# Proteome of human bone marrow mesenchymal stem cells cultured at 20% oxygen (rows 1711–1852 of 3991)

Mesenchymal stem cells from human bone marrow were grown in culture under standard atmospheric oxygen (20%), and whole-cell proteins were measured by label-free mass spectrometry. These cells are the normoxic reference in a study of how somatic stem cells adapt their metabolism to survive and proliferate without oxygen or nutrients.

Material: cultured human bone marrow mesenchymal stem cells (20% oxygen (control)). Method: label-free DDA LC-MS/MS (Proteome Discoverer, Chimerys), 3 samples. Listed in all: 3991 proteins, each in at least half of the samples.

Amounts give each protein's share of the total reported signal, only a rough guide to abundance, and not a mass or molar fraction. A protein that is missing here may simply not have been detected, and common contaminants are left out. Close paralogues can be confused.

{"Rank": 1711, "Gene": "ERAP1", "Name": "Endoplasmic reticulum aminopeptidase 1", "Amount (ppm)": 38}
{"Rank": 1712, "Gene": "MRPL37", "Name": "Large ribosomal subunit protein mL37", "Amount (ppm)": 38}
{"Rank": 1713, "Gene": "PPP5C", "Name": "Serine/threonine-protein phosphatase 5", "Amount (ppm)": 38}
{"Rank": 1714, "Gene": "RAB5B", "Name": "Ras-related protein Rab-5B", "Amount (ppm)": 38}
{"Rank": 1715, "Gene": "HNRNPH1", "Name": "Heterogeneous nuclear ribonucleoprotein H", "Amount (ppm)": 38}
{"Rank": 1716, "Gene": "MCMBP", "Name": "Mini-chromosome maintenance complex-binding protein", "Amount (ppm)": 38}
{"Rank": 1717, "Gene": "RPF2", "Name": "Ribosome production factor 2 homolog", "Amount (ppm)": 38}
{"Rank": 1718, "Gene": "MCM5", "Name": "DNA replication licensing factor MCM5", "Amount (ppm)": 38}
{"Rank": 1719, "Gene": "NEMF", "Name": "Ribosome quality control complex subunit NEMF", "Amount (ppm)": 38}
{"Rank": 1720, "Gene": "SELENBP1", "Name": "Methanethiol oxidase", "Amount (ppm)": 38}
{"Rank": 1721, "Gene": "PNPO", "Name": "Pyridoxine-5'-phosphate oxidase", "Amount (ppm)": 37}
{"Rank": 1722, "Gene": "ATP6V0D1", "Name": "V-type proton ATPase subunit d 1", "Amount (ppm)": 37}
{"Rank": 1723, "Gene": "PTPA", "Name": "Serine/threonine-protein phosphatase 2A activator", "Amount (ppm)": 37}
{"Rank": 1724, "Gene": "ARHGAP35", "Name": "Rho GTPase-activating protein 35", "Amount (ppm)": 37}
{"Rank": 1725, "Gene": "GLRX", "Name": "Glutaredoxin-1", "Amount (ppm)": 37}
{"Rank": 1726, "Gene": "SNRPE", "Name": "Small nuclear ribonucleoprotein E", "Amount (ppm)": 37}
{"Rank": 1727, "Gene": "PNPLA6", "Name": "Patatin-like phospholipase domain-containing protein 6", "Amount (ppm)": 37}
{"Rank": 1728, "Gene": "SNU13", "Name": "NHP2-like protein 1", "Amount (ppm)": 37}
{"Rank": 1729, "Gene": "PPM1F", "Name": "Protein phosphatase 1F", "Amount (ppm)": 37}
{"Rank": 1730, "Gene": "SEC16A", "Name": "Protein transport protein Sec16A", "Amount (ppm)": 37}
{"Rank": 1731, "Gene": "STXBP3", "Name": "Syntaxin-binding protein 3", "Amount (ppm)": 37}
{"Rank": 1732, "Gene": "CLIP2", "Name": "CAP-Gly domain-containing linker protein 2", "Amount (ppm)": 37}
{"Rank": 1733, "Gene": "CUL1", "Name": "Cullin-1", "Amount (ppm)": 37}
{"Rank": 1734, "Gene": "ARMCX1", "Name": "Armadillo repeat-containing X-linked protein 1", "Amount (ppm)": 37}
{"Rank": 1735, "Gene": "NMT1", "Name": "Glycylpeptide N-tetradecanoyltransferase 1", "Amount (ppm)": 37}
{"Rank": 1736, "Gene": "EWSR1", "Name": "RNA-binding protein EWS", "Amount (ppm)": 37}
{"Rank": 1737, "Gene": "MRPL11", "Name": "Large ribosomal subunit protein uL11m", "Amount (ppm)": 37}
{"Rank": 1738, "Gene": "DHRS4", "Name": "Dehydrogenase/reductase SDR family member 4", "Amount (ppm)": 36}
{"Rank": 1739, "Gene": "YME1L1", "Name": "ATP-dependent zinc metalloprotease YME1L1", "Amount (ppm)": 36}
{"Rank": 1740, "Gene": "SLC25A12", "Name": "Electrogenic aspartate/glutamate antiporter SLC25A12, mitochondrial", "Amount (ppm)": 36}
{"Rank": 1741, "Gene": "LXN", "Name": "Latexin", "Amount (ppm)": 36}
{"Rank": 1742, "Gene": "CPSF7", "Name": "Cleavage and polyadenylation specificity factor subunit 7", "Amount (ppm)": 36}
{"Rank": 1743, "Gene": "MOB1B", "Name": "MOB kinase activator 1B", "Amount (ppm)": 36}
{"Rank": 1744, "Gene": "CHMP2A", "Name": "Charged multivesicular body protein 2a", "Amount (ppm)": 36}
{"Rank": 1745, "Gene": "CPSF1", "Name": "Cleavage and polyadenylation specificity factor subunit 1", "Amount (ppm)": 36}
{"Rank": 1746, "Gene": "NDUFB11", "Name": "NADH dehydrogenase [ubiquinone] 1 beta subcomplex subunit 11, mitochondrial", "Amount (ppm)": 36}
{"Rank": 1747, "Gene": "MGAT1", "Name": "Alpha-1,3-mannosyl-glycoprotein 2-beta-N-acetylglucosaminyltransferase", "Amount (ppm)": 36}
{"Rank": 1748, "Gene": "DDT", "Name": "D-dopachrome decarboxylase", "Amount (ppm)": 36}
{"Rank": 1749, "Gene": "EHD3", "Name": "EH domain-containing protein 3", "Amount (ppm)": 36}
{"Rank": 1750, "Gene": "ADGRE5", "Name": "Adhesion G protein-coupled receptor E5", "Amount (ppm)": 36}
{"Rank": 1751, "Gene": "LPP", "Name": "Lipoma-preferred partner", "Amount (ppm)": 36}
{"Rank": 1752, "Gene": "BIN1", "Name": "Myc box-dependent-interacting protein 1", "Amount (ppm)": 36}
{"Rank": 1753, "Gene": "RNF31", "Name": "E3 ubiquitin-protein ligase RNF31", "Amount (ppm)": 36}
{"Rank": 1754, "Gene": "NEK9", "Name": "Serine/threonine-protein kinase Nek9", "Amount (ppm)": 36}
{"Rank": 1755, "Gene": "TMEM165", "Name": "Putative divalent cation/proton antiporter TMEM165", "Amount (ppm)": 36}
{"Rank": 1756, "Gene": "EIF3J", "Name": "Eukaryotic translation initiation factor 3 subunit J", "Amount (ppm)": 36}
{"Rank": 1757, "Gene": "ATG7", "Name": "Ubiquitin-like modifier-activating enzyme ATG7", "Amount (ppm)": 36}
{"Rank": 1758, "Gene": "MICALL1", "Name": "MICAL-like protein 1", "Amount (ppm)": 36}
{"Rank": 1759, "Gene": "CDK5RAP3", "Name": "CDK5 regulatory subunit-associated protein 3", "Amount (ppm)": 36}
{"Rank": 1760, "Gene": "ERAP2", "Name": "Endoplasmic reticulum aminopeptidase 2", "Amount (ppm)": 36}
{"Rank": 1761, "Gene": "TRIP10", "Name": "Cdc42-interacting protein 4", "Amount (ppm)": 36}
{"Rank": 1762, "Gene": "PCYT1A", "Name": "Choline-phosphate cytidylyltransferase A", "Amount (ppm)": 36}
{"Rank": 1763, "Gene": "TMED4", "Name": "Transmembrane emp24 domain-containing protein 4", "Amount (ppm)": 36}
{"Rank": 1764, "Gene": "SIGMAR1", "Name": "Sigma non-opioid intracellular receptor 1", "Amount (ppm)": 36}
{"Rank": 1765, "Gene": "PTGES", "Name": "Prostaglandin E synthase", "Amount (ppm)": 36}
{"Rank": 1766, "Gene": "SEL1L", "Name": "Protein sel-1 homolog 1", "Amount (ppm)": 35}
{"Rank": 1767, "Gene": "RAE1", "Name": "mRNA export factor RAE1", "Amount (ppm)": 35}
{"Rank": 1768, "Gene": "ABR", "Name": "Active breakpoint cluster region-related protein", "Amount (ppm)": 35}
{"Rank": 1769, "Gene": "DDX27", "Name": "Probable ATP-dependent RNA helicase DDX27", "Amount (ppm)": 35}
{"Rank": 1770, "Gene": "SKP1", "Name": "S-phase kinase-associated protein 1", "Amount (ppm)": 35}
{"Rank": 1771, "Gene": "UBE3C", "Name": "Ubiquitin-protein ligase E3C", "Amount (ppm)": 35}
{"Rank": 1772, "Gene": "MAP2K1", "Name": "Dual specificity mitogen-activated protein kinase kinase 1", "Amount (ppm)": 35}
{"Rank": 1773, "Gene": "PTGFRN", "Name": "Prostaglandin F2 receptor negative regulator", "Amount (ppm)": 35}
{"Rank": 1774, "Gene": "DECR2", "Name": "Peroxisomal 2,4-dienoyl-CoA reductase [(3E)-enoyl-CoA-producing]", "Amount (ppm)": 35}
{"Rank": 1775, "Gene": "GLT8D1", "Name": "Glycosyltransferase 8 domain-containing protein 1", "Amount (ppm)": 35}
{"Rank": 1776, "Gene": "ATAD3B", "Name": "ATPase family AAA domain-containing protein 3B", "Amount (ppm)": 35}
{"Rank": 1777, "Gene": "ACSL1", "Name": "Long-chain-fatty-acid--CoA ligase 1", "Amount (ppm)": 35}
{"Rank": 1778, "Gene": "PACSIN3", "Name": "Protein kinase C and casein kinase substrate in neurons protein 3", "Amount (ppm)": 35}
{"Rank": 1779, "Gene": "IPO8", "Name": "Importin-8", "Amount (ppm)": 35}
{"Rank": 1780, "Gene": "VTA1", "Name": "Vacuolar protein sorting-associated protein VTA1 homolog", "Amount (ppm)": 35}
{"Rank": 1781, "Gene": "SLC25A13", "Name": "Electrogenic aspartate/glutamate antiporter SLC25A13, mitochondrial", "Amount (ppm)": 35}
{"Rank": 1782, "Gene": "MON2", "Name": "Protein MON2 homolog", "Amount (ppm)": 35}
{"Rank": 1783, "Gene": "H1-0", "Name": "Histone H1.0", "Amount (ppm)": 35}
{"Rank": 1784, "Gene": "PAXX", "Name": "Protein PAXX", "Amount (ppm)": 35}
{"Rank": 1785, "Gene": "PTGES2", "Name": "Prostaglandin E synthase 2", "Amount (ppm)": 35}
{"Rank": 1786, "Gene": "NEK7", "Name": "Serine/threonine-protein kinase Nek7", "Amount (ppm)": 35}
{"Rank": 1787, "Gene": "CDKN2C", "Name": "Cyclin-dependent kinase 4 inhibitor C", "Amount (ppm)": 35}
{"Rank": 1788, "Gene": "MRPL13", "Name": "Large ribosomal subunit protein uL13m", "Amount (ppm)": 35}
{"Rank": 1789, "Gene": "CSK", "Name": "Tyrosine-protein kinase CSK", "Amount (ppm)": 35}
{"Rank": 1790, "Gene": "RCN2", "Name": "Reticulocalbin-2", "Amount (ppm)": 35}
{"Rank": 1791, "Gene": "LSM6", "Name": "U6 snRNA-associated Sm-like protein LSm6", "Amount (ppm)": 35}
{"Rank": 1792, "Gene": "JMJD6", "Name": "Bifunctional arginine demethylase and lysyl-hydroxylase JMJD6", "Amount (ppm)": 35}
{"Rank": 1793, "Gene": "IRGQ", "Name": "Immunity-related GTPase family Q protein", "Amount (ppm)": 34}
{"Rank": 1794, "Gene": "RNF213", "Name": "E3 ubiquitin-protein ligase RNF213", "Amount (ppm)": 34}
{"Rank": 1795, "Gene": "OGT", "Name": "UDP-N-acetylglucosamine--peptide N-acetylglucosaminyltransferase 110 kDa subunit", "Amount (ppm)": 34}
{"Rank": 1796, "Gene": "MCTS1", "Name": "Malignant T-cell-amplified sequence 1", "Amount (ppm)": 34}
{"Rank": 1797, "Gene": "PDE12", "Name": "2',5'-phosphodiesterase 12", "Amount (ppm)": 34}
{"Rank": 1798, "Gene": "SUMO1", "Name": "Small ubiquitin-related modifier 1", "Amount (ppm)": 34}
{"Rank": 1799, "Gene": "STX7", "Name": "Syntaxin-7", "Amount (ppm)": 34}
{"Rank": 1800, "Gene": "RRS1", "Name": "Ribosome biogenesis regulatory protein homolog", "Amount (ppm)": 34}
{"Rank": 1801, "Gene": "DIS3L2", "Name": "DIS3-like exonuclease 2", "Amount (ppm)": 34}
{"Rank": 1802, "Gene": "SRSF5", "Name": "Serine/arginine-rich splicing factor 5", "Amount (ppm)": 34}
{"Rank": 1803, "Gene": "SH3PXD2B", "Name": "SH3 and PX domain-containing protein 2B", "Amount (ppm)": 34}
{"Rank": 1804, "Gene": "RDH14", "Name": "Retinol dehydrogenase 14", "Amount (ppm)": 34}
{"Rank": 1805, "Gene": "CKB", "Name": "Creatine kinase B-type", "Amount (ppm)": 34}
{"Rank": 1806, "Gene": "ACTL6A", "Name": "Actin-like protein 6A", "Amount (ppm)": 34}
{"Rank": 1807, "Gene": "UBE2I", "Name": "SUMO-conjugating enzyme UBC9", "Amount (ppm)": 34}
{"Rank": 1808, "Gene": "SUMO2", "Name": "Small ubiquitin-related modifier 2", "Amount (ppm)": 34}
{"Rank": 1809, "Gene": "ARMC6", "Name": "Armadillo repeat-containing protein 6", "Amount (ppm)": 34}
{"Rank": 1810, "Gene": "PSMB8", "Name": "Proteasome subunit beta type-8", "Amount (ppm)": 34}
{"Rank": 1811, "Gene": "DARS2", "Name": "Aspartate--tRNA ligase, mitochondrial", "Amount (ppm)": 34}
{"Rank": 1812, "Gene": "FXR2", "Name": "RNA-binding protein FXR2", "Amount (ppm)": 34}
{"Rank": 1813, "Gene": "LAMP2", "Name": "Lysosome-associated membrane glycoprotein 2", "Amount (ppm)": 34}
{"Rank": 1814, "Gene": "ACSF3", "Name": "Malonate--CoA ligase ACSF3, mitochondrial", "Amount (ppm)": 34}
{"Rank": 1815, "Gene": "NIPSNAP3A", "Name": "Protein NipSnap homolog 3A", "Amount (ppm)": 34}
{"Rank": 1816, "Gene": "ALG1", "Name": "Chitobiosyldiphosphodolichol beta-mannosyltransferase", "Amount (ppm)": 34}
{"Rank": 1817, "Gene": "EXOC3", "Name": "Exocyst complex component 3", "Amount (ppm)": 34}
{"Rank": 1818, "Gene": "TUBB2B", "Name": "Tubulin beta-2B chain", "Amount (ppm)": 33}
{"Rank": 1819, "Gene": "SLC2A1", "Name": "Solute carrier family 2, facilitated glucose transporter member 1", "Amount (ppm)": 33}
{"Rank": 1820, "Gene": "RAB35", "Name": "Ras-related protein Rab-35", "Amount (ppm)": 33}
{"Rank": 1821, "Gene": "CDC5L", "Name": "Cell division cycle 5-like protein", "Amount (ppm)": 33}
{"Rank": 1822, "Gene": "MTDH", "Name": "Protein LYRIC", "Amount (ppm)": 33}
{"Rank": 1823, "Gene": "WASF2", "Name": "Actin-binding protein WASF2", "Amount (ppm)": 33}
{"Rank": 1824, "Gene": "HDHD5", "Name": "Haloacid dehalogenase-like hydrolase domain-containing 5", "Amount (ppm)": 33}
{"Rank": 1825, "Gene": "PPP2R5D", "Name": "Serine/threonine-protein phosphatase 2A 56 kDa regulatory subunit delta isoform", "Amount (ppm)": 33}
{"Rank": 1826, "Gene": "VAC14", "Name": "Protein VAC14 homolog", "Amount (ppm)": 33}
{"Rank": 1827, "Gene": "LPGAT1", "Name": "Acyl-CoA:lysophosphatidylglycerol acyltransferase 1", "Amount (ppm)": 33}
{"Rank": 1828, "Gene": "SMG9", "Name": "Nonsense-mediated mRNA decay factor SMG9", "Amount (ppm)": 33}
{"Rank": 1829, "Gene": "CHERP", "Name": "Calcium homeostasis endoplasmic reticulum protein", "Amount (ppm)": 33}
{"Rank": 1830, "Gene": "SMPD1", "Name": "Sphingomyelin phosphodiesterase", "Amount (ppm)": 33}
{"Rank": 1831, "Gene": "ABI1", "Name": "Abl interactor 1", "Amount (ppm)": 33}
{"Rank": 1832, "Gene": "TAP2", "Name": "Antigen peptide transporter 2", "Amount (ppm)": 33}
{"Rank": 1833, "Gene": "MTMR1", "Name": "Phosphatidylinositol-3-phosphate phosphatase MTMR1", "Amount (ppm)": 32}
{"Rank": 1834, "Gene": "JCAD", "Name": "Junctional cadherin 5-associated protein", "Amount (ppm)": 32}
{"Rank": 1835, "Gene": "NHERF2", "Name": "Na(+)/H(+) exchange regulatory cofactor NHE-RF2", "Amount (ppm)": 32}
{"Rank": 1836, "Gene": "LYPLA1", "Name": "Acyl-protein thioesterase 1", "Amount (ppm)": 32}
{"Rank": 1837, "Gene": "MAN2B1", "Name": "Lysosomal alpha-mannosidase", "Amount (ppm)": 32}
{"Rank": 1838, "Gene": "IDH3B", "Name": "Isocitrate dehydrogenase [NAD] subunit beta, mitochondrial", "Amount (ppm)": 32}
{"Rank": 1839, "Gene": "MRPL12", "Name": "Large ribosomal subunit protein bL12m", "Amount (ppm)": 32}
{"Rank": 1840, "Gene": "PPME1", "Name": "Protein phosphatase methylesterase 1", "Amount (ppm)": 32}
{"Rank": 1841, "Gene": "FABP5", "Name": "Fatty acid-binding protein 5", "Amount (ppm)": 32}
{"Rank": 1842, "Gene": "NAA25", "Name": "N-alpha-acetyltransferase 25, NatB auxiliary subunit", "Amount (ppm)": 32}
{"Rank": 1843, "Gene": "SGCD", "Name": "Delta-sarcoglycan", "Amount (ppm)": 32}
{"Rank": 1844, "Gene": "FAM162A", "Name": "Protein FAM162A", "Amount (ppm)": 32}
{"Rank": 1845, "Gene": "GNL1", "Name": "Guanine nucleotide-binding protein-like 1", "Amount (ppm)": 32}
{"Rank": 1846, "Gene": "IAH1", "Name": "Isoamyl acetate-hydrolyzing esterase 1 homolog", "Amount (ppm)": 32}
{"Rank": 1847, "Gene": "RARS2", "Name": "Probable arginine--tRNA ligase, mitochondrial", "Amount (ppm)": 32}
{"Rank": 1848, "Gene": "AARSD1", "Name": "Alanyl-tRNA editing protein Aarsd1", "Amount (ppm)": 32}
{"Rank": 1849, "Gene": "SMARCA5", "Name": "SWI/SNF-related matrix-associated actin-dependent regulator of chromatin subfamily A member 5", "Amount (ppm)": 32}
{"Rank": 1850, "Gene": "NDUFS7", "Name": "NADH dehydrogenase [ubiquinone] iron-sulfur protein 7, mitochondrial", "Amount (ppm)": 32}
{"Rank": 1851, "Gene": "TRPV2", "Name": "Transient receptor potential cation channel subfamily V member 2", "Amount (ppm)": 32}
{"Rank": 1852, "Gene": "DTYMK", "Name": "Thymidylate kinase", "Amount (ppm)": 31}